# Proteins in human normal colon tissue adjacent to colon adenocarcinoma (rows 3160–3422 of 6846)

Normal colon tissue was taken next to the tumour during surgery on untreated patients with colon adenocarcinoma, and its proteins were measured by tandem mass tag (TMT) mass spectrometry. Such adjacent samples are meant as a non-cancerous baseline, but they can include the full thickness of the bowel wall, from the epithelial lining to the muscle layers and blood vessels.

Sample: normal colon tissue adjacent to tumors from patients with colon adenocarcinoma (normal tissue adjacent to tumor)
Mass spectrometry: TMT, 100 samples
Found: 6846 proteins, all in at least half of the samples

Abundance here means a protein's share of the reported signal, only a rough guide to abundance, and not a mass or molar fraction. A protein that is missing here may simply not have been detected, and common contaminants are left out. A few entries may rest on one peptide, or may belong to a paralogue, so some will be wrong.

| symbol | protein name | abundance (ppm) | seen in |
| --- | --- | --- | --- |
| HTRA2 | Serine protease HTRA2, mitochondrial | 32 | 100/100 |
| AFAP1 | Actin filament-associated protein 1 | 32 | 93/100 |
| MRPS12 | Small ribosomal subunit protein uS12m | 32 | 100/100 |
| EXOC3 | Exocyst complex component 3 | 32 | 100/100 |
| SERPINB5 | Serpin B5 | 32 | 100/100 |
| GNE | Bifunctional UDP-N-acetylglucosamine 2-epimerase/N-acetylmannosamine kinase | 32 | 100/100 |
| PTK7 | Inactive tyrosine-protein kinase 7 | 32 | 100/100 |
| SHC1 | SHC-transforming protein 1 | 32 | 100/100 |
| THOC2 | THO complex subunit 2 | 32 | 100/100 |
| FTSJ3 | pre-rRNA 2'-O-ribose RNA methyltransferase FTSJ3 | 32 | 100/100 |
| IWS1 | Protein IWS1 homolog | 32 | 100/100 |
| SEC24A | Protein transport protein Sec24A | 32 | 100/100 |
| MEMO1 | Protein MEMO1 | 32 | 100/100 |
| ATP6V1D | V-type proton ATPase subunit D | 32 | 100/100 |
| GGCT | Gamma-glutamylcyclotransferase | 32 | 100/100 |
| TUBGCP2 | Gamma-tubulin complex component 2 | 31 | 100/100 |
| ABHD16A | Phosphatidylserine lipase ABHD16A | 31 | 100/100 |
| DHCR7 | 7-dehydrocholesterol reductase | 31 | 100/100 |
| RRS1 | Ribosome biogenesis regulatory protein homolog | 31 | 100/100 |
| IGF2BP2 | Insulin-like growth factor 2 mRNA-binding protein 2 | 31 | 100/100 |
| PPP1R2 | Protein phosphatase inhibitor 2 | 31 | 100/100 |
| FMR1 | Fragile X messenger ribonucleoprotein 1 | 31 | 100/100 |
| ARID1A | AT-rich interactive domain-containing protein 1A | 31 | 100/100 |
| MMP9 | Matrix metalloproteinase-9 | 31 | 100/100 |
| MTOR | Serine/threonine-protein kinase mTOR | 31 | 100/100 |
| TRIM47 | E3 ubiquitin-protein ligase TRIM47 | 31 | 100/100 |
| ATE1 | Arginyl-tRNA--protein transferase 1 | 31 | 100/100 |
| DEFA6 | Defensin-6 | 31 | 100/100 |
| PRPF38B | Pre-mRNA-splicing factor 38B | 31 | 100/100 |
| RAB31 | Ras-related protein Rab-31 | 31 | 100/100 |
| TMEM35A | Novel acetylcholine receptor chaperone | 31 | 98/100 |
| EIF2B2 | Translation initiation factor eIF2B subunit beta | 31 | 100/100 |
| SLC44A2 | Choline transporter-like protein 2 | 31 | 100/100 |
| RPL22L1 | Ribosomal protein eL22-like | 31 | 100/100 |
| DYNLT3 | Dynein light chain Tctex-type 3 | 31 | 100/100 |
| THOC7 | THO complex subunit 7 | 31 | 100/100 |
| STAMBP | STAM-binding protein | 31 | 100/100 |
| DPM3 | Dolichol-phosphate mannosyltransferase subunit 3 | 31 | 100/100 |
| HIGD2A | HIG1 domain family member 2A, mitochondrial | 31 | 100/100 |
| TMEM14C | Transmembrane protein 14C | 31 | 100/100 |
| SQSTM1 | Sequestosome-1 | 31 | 100/100 |
| MRPS18B | Small ribosomal subunit protein mS40 | 31 | 100/100 |
| MRPL58 | Large ribosomal subunit protein mL62 | 31 | 100/100 |
| MRPL55 | Large ribosomal subunit protein mL55 | 31 | 100/100 |
| TBCC | Tubulin-specific chaperone C | 31 | 100/100 |
| FAM98A | Protein FAM98A | 31 | 100/100 |
| AP1S1 | AP-1 complex subunit sigma-1A | 31 | 100/100 |
| ADO | 2-aminoethanethiol dioxygenase | 31 | 100/100 |
| CETN2 | Centrin-2 | 31 | 100/100 |
| GIT1 | ARF GTPase-activating protein GIT1 | 31 | 100/100 |
| DDX60 | Probable ATP-dependent RNA helicase DDX60 | 31 | 100/100 |
| MFSD10 | Major facilitator superfamily domain-containing protein 10 | 31 | 100/100 |
| PEX14 | Peroxisomal membrane protein PEX14 | 31 | 100/100 |
| WASHC1 | WASH complex subunit 1 | 31 | 100/100 |
| CLCA4 | Calcium-activated chloride channel regulator 4 | 31 | 100/100 |
| MRPL40 | Large ribosomal subunit protein mL40 | 31 | 100/100 |
| RCN3 | Reticulocalbin-3 | 31 | 100/100 |
| FNDC3A | Fibronectin type-III domain-containing protein 3A | 31 | 100/100 |
| ARHGAP12 | Rho GTPase-activating protein 12 | 31 | 100/100 |
| POLR2H | DNA-directed RNA polymerases I, II, and III subunit RPABC3 | 31 | 100/100 |
| GLYR1 | Cytokine-like nuclear factor N-PAC | 31 | 100/100 |
| ABCA8 | ABC-type organic anion transporter ABCA8 | 31 | 100/100 |
| FAF1 | FAS-associated factor 1 | 31 | 100/100 |
| RABL6 | Rab-like protein 6 | 31 | 100/100 |
| COMMD8 | COMM domain-containing protein 8 | 31 | 100/100 |
| IGHV3-15 | Immunoglobulin heavy variable 3-15 | 31 | 100/100 |
| TP53BP1 | TP53-binding protein 1 | 31 | 100/100 |
| PGM2L1 | Glucose 1,6-bisphosphate synthase | 31 | 100/100 |
| TATDN1 | Deoxyribonuclease TATDN1 | 31 | 100/100 |
| MAP7D1 | MAP7 domain-containing protein 1 | 30 | 100/100 |
| CCDC9B | Coiled-coil domain-containing protein 9B | 30 | 100/100 |
| NFIC | Nuclear factor 1 C-type | 30 | 100/100 |
| NOP10 | H/ACA ribonucleoprotein complex subunit 3 | 30 | 100/100 |
| RANBP3 | Ran-binding protein 3 | 30 | 100/100 |
| HSPBP1 | Hsp70-binding protein 1 | 30 | 100/100 |
| ITGAX | Integrin alpha-X | 30 | 100/100 |
| FAM114A2 | Protein FAM114A2 | 30 | 100/100 |
| L2HGDH | L-2-hydroxyglutarate dehydrogenase, mitochondrial | 30 | 100/100 |
| MYO7B | Unconventional myosin-VIIb | 30 | 100/100 |
| ADAMTSL4 | ADAMTS-like protein 4 | 30 | 100/100 |
| MGAT1 | Alpha-1,3-mannosyl-glycoprotein 2-beta-N-acetylglucosaminyltransferase | 30 | 100/100 |
| DNASE2 | Deoxyribonuclease-2-alpha | 30 | 100/100 |
| CELF1 | CUGBP Elav-like family member 1 | 30 | 100/100 |
| ANKMY2 | Ankyrin repeat and MYND domain-containing protein 2 | 30 | 100/100 |
| LYAR | Cell growth-regulating nucleolar protein | 30 | 100/100 |
| CYP2S1 | Cytochrome P450 2S1 | 30 | 100/100 |
| NUBP2 | Cytosolic Fe-S cluster assembly factor NUBP2 | 30 | 100/100 |
| RIPK1 | Receptor-interacting serine/threonine-protein kinase 1 | 30 | 100/100 |
| EPN1 | Epsin-1 | 30 | 100/100 |
| TAOK3 | Serine/threonine-protein kinase TAO3 | 30 | 100/100 |
| IL16 | Pro-interleukin-16 | 30 | 100/100 |
| CTSL | Procathepsin L | 30 | 100/100 |
| OSBPL8 | Oxysterol-binding protein-related protein 8 | 30 | 100/100 |
| DHX29 | ATP-dependent RNA helicase DHX29 | 30 | 100/100 |
| ECM1 | Extracellular matrix protein 1 | 30 | 100/100 |
| ASH2L | Set1/Ash2 histone methyltransferase complex subunit ASH2 | 30 | 100/100 |
| CHLSN | Protein cholesin | 30 | 100/100 |
| CLMN | Calmin | 30 | 100/100 |
| OS9 | Protein OS-9 | 30 | 100/100 |
| HK3 | Hexokinase-3 | 30 | 100/100 |
| VPS52 | Vacuolar protein sorting-associated protein 52 homolog | 30 | 100/100 |
| NUP58 | Nucleoporin p58/p45 | 30 | 100/100 |
| PTGS2 | Prostaglandin G/H synthase 2 | 30 | 86/100 |
| SDCBP2 | Syntenin-2 | 30 | 100/100 |
| MAN1A1 | Mannosyl-oligosaccharide 1,2-alpha-mannosidase IA | 30 | 100/100 |
| MAP2K4 | Dual specificity mitogen-activated protein kinase kinase 4 | 30 | 100/100 |
| TRAFD1 | TRAF-type zinc finger domain-containing protein 1 | 30 | 100/100 |
| MAPRE3 | Microtubule-associated protein RP/EB family member 3 | 30 | 96/100 |
| UBE2J1 | Ubiquitin-conjugating enzyme E2 J1 | 30 | 100/100 |
| HACD2 | Very-long-chain (3R)-3-hydroxyacyl-CoA dehydratase 2 | 30 | 100/100 |
| MRPS30 | Large ribosomal subunit protein mL65 | 30 | 100/100 |
| SMARCD2 | SWI/SNF-related matrix-associated actin-dependent regulator of chromatin subfamily D member 2 | 30 | 100/100 |
| ELAPOR1 | Endosome/lysosome-associated apoptosis and autophagy regulator 1 | 30 | 100/100 |
| VPS53 | Vacuolar protein sorting-associated protein 53 homolog | 30 | 100/100 |
| NAGA | Alpha-N-acetylgalactosaminidase | 30 | 100/100 |
| CUL4B | Cullin-4B | 30 | 100/100 |
| BABAM2 | BRISC and BRCA1-A complex member 2 | 30 | 100/100 |
| PPP2R5A | Serine/threonine-protein phosphatase 2A 56 kDa regulatory subunit alpha isoform | 30 | 100/100 |
| SPRYD4 | SPRY domain-containing protein 4 | 30 | 100/100 |
| FCHO2 | F-BAR domain only protein 2 | 29 | 100/100 |
| ABCB7 | Iron-sulfur clusters transporter ABCB7, mitochondrial | 29 | 100/100 |
| EXOC8 | Exocyst complex component 8 | 29 | 100/100 |
| APP | Amyloid-beta precursor protein | 29 | 100/100 |
| ZC3H4 | Zinc finger CCCH domain-containing protein 4 | 29 | 100/100 |
| C11orf68 | UPF0696 protein C11orf68 | 29 | 100/100 |
| NUDT9 | ADP-ribose pyrophosphatase, mitochondrial | 29 | 100/100 |
| C2CD5 | C2 domain-containing protein 5 | 29 | 100/100 |
| STK38 | Serine/threonine-protein kinase 38 | 29 | 100/100 |
| ZMAT2 | Zinc finger matrin-type protein 2 | 29 | 100/100 |
| CBR3 | Carbonyl reductase [NADPH] 3 | 29 | 100/100 |
| DNAJB5 | DnaJ homolog subfamily B member 5 | 29 | 100/100 |
| PTPRF | Receptor-type tyrosine-protein phosphatase F | 29 | 100/100 |
| IRF3 | Interferon regulatory factor 3 | 29 | 100/100 |
| IGHV3-72 | Immunoglobulin heavy variable 3-72 | 29 | 100/100 |
| CIAO1 | Probable cytosolic iron-sulfur protein assembly protein CIAO1 | 29 | 100/100 |
| MICALL1 | MICAL-like protein 1 | 29 | 100/100 |
| SUSD2 | Sushi domain-containing protein 2 | 29 | 100/100 |
| PMVK | Phosphomevalonate kinase | 29 | 100/100 |
| DOCK2 | Dedicator of cytokinesis protein 2 | 29 | 100/100 |
| DST | Dystonin | 29 | 100/100 |
| TACO1 | Translational activator of cytochrome c oxidase 1 | 29 | 100/100 |
| HEATR1 | HEAT repeat-containing protein 1 | 29 | 100/100 |
| SPARCL1 | SPARC-like protein 1 | 29 | 100/100 |
| DGKA | Diacylglycerol kinase alpha | 29 | 100/100 |
| TOM1L2 | TOM1-like protein 2 | 29 | 100/100 |
| GDPD3 | Lysophospholipase D GDPD3 | 29 | 100/100 |
| NDUFAF4 | NADH dehydrogenase [ubiquinone] 1 alpha subcomplex assembly factor 4 | 29 | 100/100 |
| MRPL18 | Large ribosomal subunit protein uL18m | 29 | 100/100 |
| CDC42EP4 | Cdc42 effector protein 4 | 29 | 100/100 |
| ATP6V1F | V-type proton ATPase subunit F | 29 | 100/100 |
| HINT3 | Adenosine 5'-monophosphoramidase HINT3 | 29 | 100/100 |
| YIPF5 | Protein YIPF5 | 29 | 100/100 |
| CCDC9 | Coiled-coil domain-containing protein 9 | 29 | 100/100 |
| ZNF706 | Zinc finger protein 706 | 29 | 93/100 |
| SP1 | Transcription factor Sp1 | 29 | 100/100 |
| MT-CO3 | Cytochrome c oxidase subunit 3 | 29 | 96/100 |
| NUB1 | NEDD8 ultimate buster 1 | 29 | 100/100 |
| STAM | Signal transducing adapter molecule 1 | 29 | 100/100 |
| COQ6 | Ubiquinone biosynthesis monooxygenase COQ6, mitochondrial | 29 | 100/100 |
| SKIC2 | Superkiller complex protein 2 | 29 | 100/100 |
| C4BPB | C4b-binding protein beta chain | 29 | 100/100 |
| SYMPK | Symplekin | 29 | 100/100 |
| NUP54 | Nucleoporin p54 | 29 | 100/100 |
| NOL6 | Nucleolar protein 6 | 29 | 100/100 |
| ENSG00000169905 |  | 29 | 100/100 |
| RBM15 | RNA-binding protein 15 | 29 | 100/100 |
| UBL4A | Ubiquitin-like protein 4A | 29 | 100/100 |
| FCN3 | Ficolin-3 | 29 | 100/100 |
| SUPV3L1 | ATP-dependent RNA helicase SUPV3L1, mitochondrial | 29 | 100/100 |
| GSTM1 | Glutathione S-transferase Mu 1 | 29 | 100/100 |
| AAAS | Aladin | 29 | 100/100 |
| HOOK1 | Protein Hook homolog 1 | 29 | 100/100 |
| NCF4 | Neutrophil cytosol factor 4 | 29 | 100/100 |
| RMDN3 | Regulator of microtubule dynamics protein 3 | 29 | 100/100 |
| SLC1A5 | Neutral amino acid transporter B(0) | 28 | 100/100 |
| GZMA | Granzyme A | 28 | 100/100 |
| MICU2 | Calcium uptake protein 2, mitochondrial | 28 | 100/100 |
| VIP | VIP peptides | 28 | 100/100 |
| IL4I1 | L-amino-acid oxidase | 28 | 100/100 |
| PQBP1 | Polyglutamine-binding protein 1 | 28 | 100/100 |
| EFL1 | Elongation factor-like GTPase 1 | 28 | 100/100 |
| ASNS | Asparagine synthetase [glutamine-hydrolyzing] | 28 | 100/100 |
| COPG2 | Coatomer subunit gamma-2 | 28 | 100/100 |
| SMARCA4 | SWI/SNF-related matrix-associated actin-dependent regulator of chromatin subfamily A member 4 | 28 | 100/100 |
| RBBP9 | Serine hydrolase RBBP9 | 28 | 100/100 |
| OSBPL9 | Oxysterol-binding protein-related protein 9 | 28 | 100/100 |
| SLC25A22 | Mitochondrial glutamate carrier 1 | 28 | 100/100 |
| TMEM214 | Transmembrane protein 214 | 28 | 100/100 |
| HMBS | Porphobilinogen deaminase | 28 | 100/100 |
| PPP1R21 | Protein phosphatase 1 regulatory subunit 21 | 28 | 100/100 |
| RECQL5 | ATP-dependent DNA helicase Q5 | 28 | 80/100 |
| CCDC25 | Coiled-coil domain-containing protein 25 | 28 | 100/100 |
| NUP35 | Nucleoporin NUP35 | 28 | 100/100 |
| ELP3 | Elongator complex protein 3 | 28 | 100/100 |
| TDP2 | Tyrosyl-DNA phosphodiesterase 2 | 28 | 100/100 |
| ITGB5 | Integrin beta-5 | 28 | 100/100 |
| WDR18 | WD repeat-containing protein 18 | 28 | 100/100 |
| ACAD8 | Isobutyryl-CoA dehydrogenase, mitochondrial | 28 | 100/100 |
| PPP1R8 | Nuclear inhibitor of protein phosphatase 1 | 28 | 100/100 |
| FNDC3B | Fibronectin type III domain-containing protein 3B | 28 | 100/100 |
| ARHGAP4 | Rho GTPase-activating protein 4 | 28 | 100/100 |
| MAPK13 | Mitogen-activated protein kinase 13 | 28 | 100/100 |
| TMEM238 | Transmembrane protein 238 | 28 | 96/100 |
| PTTG1IP | Pituitary tumor-transforming gene 1 protein-interacting protein | 28 | 100/100 |
| EDC3 | Enhancer of mRNA-decapping protein 3 | 28 | 100/100 |
| UBE4A | Ubiquitin conjugation factor E4 A | 28 | 100/100 |
| TIMP1 | Metalloproteinase inhibitor 1 | 28 | 100/100 |
| BST1 | ADP-ribosyl cyclase/cyclic ADP-ribose hydrolase 2 | 28 | 100/100 |
| WNT2B | Protein Wnt-2b | 28 | 100/100 |
| PTPN12 | Tyrosine-protein phosphatase non-receptor type 12 | 28 | 100/100 |
| CDKN2C | Cyclin-dependent kinase 4 inhibitor C | 28 | 100/100 |
| SMAP2 | Stromal membrane-associated protein 2 | 28 | 100/100 |
| PLOD1 | Procollagen-lysine,2-oxoglutarate 5-dioxygenase 1 | 28 | 100/100 |
| TACC1 | Transforming acidic coiled-coil-containing protein 1 | 28 | 100/100 |
| UBQLN2 | Ubiquilin-2 | 28 | 100/100 |
| CELA3A | Chymotrypsin-like elastase family member 3A | 28 | 100/100 |
| ALDH1A3 | Retinaldehyde dehydrogenase 3 | 28 | 100/100 |
| RELCH | RAB11-binding protein RELCH | 28 | 100/100 |
| EIF2B4 | Translation initiation factor eIF2B subunit delta | 28 | 100/100 |
| PSAT1 | Phosphoserine aminotransferase | 28 | 100/100 |
| MMS19 | MMS19 nucleotide excision repair protein homolog | 28 | 100/100 |
| USP8 | Ubiquitin carboxyl-terminal hydrolase 8 | 28 | 100/100 |
| MYEF2 | Myelin expression factor 2 | 28 | 100/100 |
| CYP51A1 | Lanosterol 14-alpha demethylase | 28 | 100/100 |
| IGSF8 | Immunoglobulin superfamily member 8 | 28 | 97/100 |
| ARHGEF16 | Rho guanine nucleotide exchange factor 16 | 28 | 100/100 |
| LZTFL1 | Leucine zipper transcription factor-like protein 1 | 28 | 100/100 |
| SMARCC1 | SWI/SNF complex subunit SMARCC1 | 28 | 100/100 |
| NELFB | Negative elongation factor B | 28 | 100/100 |
| WDR43 | WD repeat-containing protein 43 | 28 | 100/100 |
| GSK3B | Glycogen synthase kinase-3 beta | 28 | 100/100 |
| YES1 | Tyrosine-protein kinase Yes | 28 | 100/100 |
| KBTBD11 | Kelch repeat and BTB domain-containing protein 11 | 28 | 100/100 |
| KIF2A | Kinesin-like protein KIF2A | 28 | 100/100 |
| PRP4K | Serine/threonine-protein kinase PRP4 homolog | 28 | 100/100 |
| LARP7 | La-related protein 7 | 28 | 100/100 |
| UGT1A10 | UDP-glucuronosyltransferase 1A10 | 28 | 100/100 |
| BCCIP | BRCA2 and CDKN1A-interacting protein | 28 | 100/100 |
| STBD1 | Starch-binding domain-containing protein 1 | 28 | 100/100 |
| ELMO1 | Engulfment and cell motility protein 1 | 28 | 100/100 |
| SMDT1 | Essential MCU regulator, mitochondrial | 27 | 100/100 |
| AGFG2 | Arf-GAP domain and FG repeat-containing protein 2 | 27 | 100/100 |
| GNG7 | Guanine nucleotide-binding protein G(I)/G(S)/G(O) subunit gamma-7 | 27 | 100/100 |
| PDZD11 | PDZ domain-containing protein 11 | 27 | 100/100 |
| FAM83H | Protein FAM83H | 27 | 100/100 |
| MRPL32 | Large ribosomal subunit protein bL32m | 27 | 87/100 |
| HTRA1 | Serine protease HTRA1 | 27 | 100/100 |
| HMGCS1 | Hydroxymethylglutaryl-CoA synthase, cytoplasmic | 27 | 100/100 |
| ANKRD44 | Serine/threonine-protein phosphatase 6 regulatory ankyrin repeat subunit B | 27 | 100/100 |
| LAMTOR5 | Ragulator complex protein LAMTOR5 | 27 | 100/100 |
| GIPC2 | PDZ domain-containing protein GIPC2 | 27 | 100/100 |
| ARHGEF37 | Rho guanine nucleotide exchange factor 37 | 27 | 100/100 |
| NRBP1 | Nuclear receptor-binding protein | 27 | 100/100 |
| TBXAS1 | Thromboxane-A synthase | 27 | 100/100 |
| TRIM2 | Tripartite motif-containing protein 2 | 27 | 100/100 |
| CPM | Carboxypeptidase M | 27 | 100/100 |
| RRM1 | Ribonucleoside-diphosphate reductase large subunit | 27 | 100/100 |
| RPP30 | Ribonuclease P protein subunit p30 | 27 | 100/100 |
| BRI3BP | BRI3-binding protein | 27 | 100/100 |
| NOVA2 | RNA-binding protein Nova-2 | 27 | 94/100 |
| DNAJB6 | DnaJ homolog subfamily B member 6 | 27 | 100/100 |
| SELENOS | Selenoprotein S | 27 | 100/100 |
| ALDOB | Fructose-bisphosphate aldolase B | 27 | 100/100 |